# RPS3A (40S ribosomal protein S3a), Canis lupus

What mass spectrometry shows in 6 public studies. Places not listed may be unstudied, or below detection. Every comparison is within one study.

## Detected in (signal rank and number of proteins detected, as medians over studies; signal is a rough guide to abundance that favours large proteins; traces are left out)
- SI-6 cells (Canis lupus familiaris with Influenza A virus) — rank 120 of 1300 (1 study)
- MDCK cells (Canis lupus familiaris with Influenza A virus) — rank 130 of 1300 (1 study)
- endothelial colony-forming cells — rank 330 of 7200 (1 study)
- mammary tumor — rank 1300 of 2000 (1 study)

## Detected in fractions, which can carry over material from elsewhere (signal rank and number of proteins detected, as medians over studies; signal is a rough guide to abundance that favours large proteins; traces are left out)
- dog uterine stromal cells, extracellular vesicles — rank 57 of 2200 (1 study)
- MDCK cells, extracellular vesicles — rank 160 of 780 (1 study)
- cecum, mucus — rank 670 of 2700 (1 study)
- jejunum, mucus — rank 970 of 3500 (1 study)
- proximal colon, mucus — rank 940 of 3200 (1 study)
- duodenum, mucus — rank 980 of 3300 (1 study)